**Bos taurus DDX56 Probable ATP-dependent RNA helicase DDX56**

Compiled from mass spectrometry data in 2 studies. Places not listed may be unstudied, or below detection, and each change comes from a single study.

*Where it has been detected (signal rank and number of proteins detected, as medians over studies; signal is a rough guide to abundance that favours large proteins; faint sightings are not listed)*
- MDBK cells; #1300 of 3100 (1 study)
- MDBK cells (Bos taurus with Caprine alphaherpesvirus 1); #1400 of 3100 (1 study)
- myoblasts; #2600 of 4800 (1 study)

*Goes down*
- primary bovine myoblast lines derived from skeletal muscle and expanded in culture; conventional differentiation medium vs undifferentiated myoblasts in myoblast medium: 1.6x (n=2)